**Drosophila melanogaster R5_2R:11947059..11948303, LD33689p**

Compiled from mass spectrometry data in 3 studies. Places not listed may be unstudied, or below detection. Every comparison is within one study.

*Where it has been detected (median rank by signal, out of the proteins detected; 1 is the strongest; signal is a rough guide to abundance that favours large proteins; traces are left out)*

- prepupa — rank 3900 of 6900 (1 study)

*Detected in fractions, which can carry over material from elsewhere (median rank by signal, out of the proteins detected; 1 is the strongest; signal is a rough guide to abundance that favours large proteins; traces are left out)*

- L2-4 cells, chromatin — rank 680 of 3400 (1 study)

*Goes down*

- P. entomophila infection (16 h) vs uninfected [dissected guts of adult male Drosophila melanogaster]: 2.2x (n=5)